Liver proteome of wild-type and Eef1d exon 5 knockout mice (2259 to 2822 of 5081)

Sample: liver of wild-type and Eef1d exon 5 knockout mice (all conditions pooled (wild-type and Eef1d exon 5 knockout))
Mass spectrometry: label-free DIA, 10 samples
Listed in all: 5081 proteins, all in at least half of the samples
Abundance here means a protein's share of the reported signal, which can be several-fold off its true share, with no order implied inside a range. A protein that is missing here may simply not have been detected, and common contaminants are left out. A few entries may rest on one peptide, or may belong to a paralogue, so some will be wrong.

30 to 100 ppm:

Abhd6
Afdn
Bclaf1
Bri3bp
Chd4
Col14a1
Colgalt1
Cryzl1
Eif2b4
Eny2
Esyt1
Fdx2
G3bp2
Gid8
Gnai2
Gopc
Gripap1
Gsn
Gstm7
Guk1
Habp4
Hars2
Hbs1l
Hdac1
Hdhd5
Hint3
Hnrnpdl
Hspa4l
Hspb1
Htra2
Itga5
Kpna2
Mcee
Mcfd2
Mmgt1
Moxd1
Mrpl13
Mrpl18
Mrpl2
Mrpl39
Myh10
Nadk
Nhlrc2
Nmt1
Nnmt
Nudt8
Ogt
Pdcl3
Pex11g
Pex16
Phkg2
Pld3
Plxnc1
Ppif
Ptcd3
Pygb
Rbm39
Rhot2
Rwdd4
Sec11a
Sf3a3
Sh3bgrl3
Sh3gl1
Slmap
Smu1
Srsf9
Stim1
Supv3l1
Syne1
Tapt1
Tbrg4
Tfrc
Thoc3
Tmem120a
Tpd52
Tspan9
Tstd3
Ttll12
Ube3a
Zmpste24

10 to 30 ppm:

Abcb6
Abcc3
Abcd1
Abcf3
Abraxas2
Acot8
Acsl4
Acsm2
Actr10
Actr1a
Adss1
Agk
Agt
Ahsa2
Aifm2
Akap1
Akt1s1
Akt2
Als2
Amy1
Ankfy1
Ankrd17
Anp32e
Anxa1
Ap1m1
Ap1s1
Appl1
Aqr
Arfgef1
Arhgef1
Arhgef12
Armc10
Arpin
Ascc1
Ascc3
Atp2b1
Atp6v0a1
Atp6v1c1
Atpaf2
B4galt1
Baiap2
Bak1
Bcas2
Bid
Bnip1
Brcc3
Bst2
C4bpa
C9
Cad
Carnmt1
Casp8
Cbr3
Cbx3
Cc2d1a
Ccdc124
Ccdc51
Ccdc90b
Ccdc93
Cda
Cdc42ep1
Cdc5l
Cdk5
Cdk6
Cdkn1b
Cers2
Cfb
Cggbp1
Cherp
Ciapin1
Ckap4
Ckap5
Clec4f
Clpb
Cnpy4
Coa7
Cog2
Commd2
Commd3
Commd5
Commd7
Cops5
Copz2
Coq4
Coro1a
Crat
Crip2
Crppa
Csnk1d
Csnk2a2
Csrp2
Csrp3
Cstf2
Ctbp1
Ctif
Ctnna2
Ctsl
Ctss
Cul4a
Cuta
Cyb5d2
Cyp4b1
Dag1
Dcaf8
Dctn1
Dctn3
Ddx19a
Ddx58
Dennd10
Diaph1
Dkc1
Dmac2l
Dnajc25
Dnajc7
Dpm3
Dpy19l1
Dtd1
Dtnbp1
Dtx3l
Dtymk
Dync1i2
Dync1li2
Ears2
Ehd4
Eif4e2
Elac2
Eloc
Elp3
Emilin1
Engase
Epb41l2
Epb41l5
Eps15l1
Ergic3
Erlin1
Ermp1
Evi5
Exoc2
Exosc8
F10
Faf1
Farp1
Fbxo3
Fcgrt
Fdft1
Fmo2
Fn3k
Fundc2
Ganc
Gatd1
Get4
Gfm2
Gga1
Ggct
Glg1
Gna11
Gna13
Golga4
Gosr1
Gpihbp1
Gpr89
Gpx3
Grb2
Grb7
Grsf1
Gtf2i
Gtpbp6
Gvin1
Hax1
Hccs
Hcfc1
Hdac6
Heatr3
Hgs
Hgsnat
Hikeshi
Hk1
Hook3
Hspa14
Ier3ip1
Ifih1
Igbp1
Igkc
Ik
Inpp1
Iqgap1
Itih1
Itih4
Itm2b
Itpr2
Kctd12
Klc4
Kpna3
Kpna6
Lamtor1
Lamtor3
Larp4b
Lars2
Lgals8
Lgalsl
Lims1
Lmf2
Lpgat1
Lrba
Lrpap1
Lsm4
Lsm8
Lsr
Lss
Luc7l
Luc7l2
Magix
Maip1
Map2k1
Mapk14
Mapk9
Mapre3
Marchf5
Mcrip2
Mdp1
Memo1
Mff
Mgmt
Mlxipl
Mon2
Mospd2
Mpp1
Mprip
Mrpl16
Mrpl17
Mrpl3
Mrpl33
Mrpl40
Mrpl41
Mrpl46
Mrpl50
Mrps17
Mrps18a
Mrps18b
Mrps26
Mrps31
Mrrf
Mrtfb
Msi2
Mthfs
Mtif3
Mtnd2
Mvk
Myadm
Myo1e
Myo3b
Naa25
Naa30
Nadsyn1
Nae1
Ncbp1
Ndufa1
Ndufaf2
Nemf
Ngly1
Nid2
Nisch
Nme3
Nmnat1
Nqo1
Nt5c3a
Nub1
Nubpl
Nucb2
Nudcd1
Nudt16
Nudt2
Nudt21
Nudt9
Nup133
Nup160
Nup210
Nup93
Ogfod3
Osbpl8
Oxa1l
Oxsr1
Palmd
Pcmtd1
Pde12
Pdk2
Pex11b
Pex3
Pfdn6
Pgm2
Pgpep1
Phactr4
Phka2
Phkb
Pi4ka
Pin4
Pla2g15
Pld4
Plin2
Pnpla8
Pofut1
Ppfibp2
Ppih
Ppil1
Ppme1
Ppp1r11
Ppp2r2a
Ppp2r5a
Ppp3r1
Ppp4c
Ppp6r3
Ppt1
Prkar1a
Prmt1
Prpf31
Prpf4
Prpf40a
Prpf4b
Prpf6
Prrc1
Prrc2a
Prrc2c
Psip1
Psmb10
Psmg1
Ptk2
Ptpn1
Ptpra
Ptprf
Purb
Qki
Rab43
Rab4a
Rabggtb
Raly
Rbm28
Rbx1
Rcc1
Rcc2
Rdh13
Rdh14
Rela
Rheb
Rilp
Rmnd1
Rnf213
Rpa2
Rpa3
Rpe
Rprd1b
Rps26
Rsrp1
Rusf1
Rxra
S100a1
Sae1
Safb2
Scrib
Scyl2
Sdc4
Sdf2
Sdhaf4
Sdhd
Seh1l
Sepsecs
Septin4
Serhl
Serpina1c
Serpinf1
Serping1
Sf3b6
Sh3bgrl2
Siae
Sigmar1
Sil1
Slain2
Slc12a7
Slc12a9
Slc16a10
Slc27a4
Slc2a9
Slc35b1
Slc35b2
Slc6a13
Slco1a4
Slco2a1
Slk
Smc1a
Snrpa
Snrpb2
Snx12
Snx27
Snx4
Snx6
Spag9
Spg7
Sphk2
Spryd7
Sptlc1
Sqle
Srp19
Srsf6
Ssr3
St3gal1
St3gal4
St3gal5
Stab2
Stat3
Stau1
Stom
Stxbp3
Sugct
Sugt1
Supt16h
Svil
Sypl1
Tagln
Taok3
Tapbp
Tex264
Thop1
Thtpa
Thumpd1
Timm17b
Timm29
Timmdc1
Tjp3
Tmsb10
Tmx3
Tmx4
Tns2
Tollip
Tom1
Top2b
Tor1a
Tpr
Tradd
Trappc2l
Trmt1
Tsnax
Ttc1
Tut7
Tvp23b
Txnrd2
Uap1l1
Uba2
Uba5
Uba6
Ube2g1
Ube2r2
Ubtf
Uck1
Ufsp2
Uqcc1
Urah
Uros
Usp16
Usp24
Vamp3
Vars2
Vbp1
Vps18
Vps35l
Vps36
Vps37a
Vps4a
Vta1
Wasf2
Washc4
Wasl
Wdr11
Wdr61
Wdr91
Xpot
Ybx1
Yif1b
Yipf3
Yipf5
Ykt6
Zfyve1
Znf326
Znf593
Znf598
Zranb2